**Os07g0608100 – Os07g0608100 protein, Oryza sativa**

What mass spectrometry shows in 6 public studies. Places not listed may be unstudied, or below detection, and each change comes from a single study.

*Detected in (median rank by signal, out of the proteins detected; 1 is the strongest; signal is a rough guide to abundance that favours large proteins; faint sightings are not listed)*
• seedling; no. 2800 of 4200 (1 study)
• shoot (Oryza sativa with Rhizoctonia solani); no. 2900 of 4300 (1 study)
• seed; no. 3500 of 6000 (1 study)
• leaf; no. 5000 of 7700 (4 studies, 1700 to 5400)

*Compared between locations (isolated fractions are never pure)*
• Oryza sativa; seed vs leaf: 1.5× higher (n=3)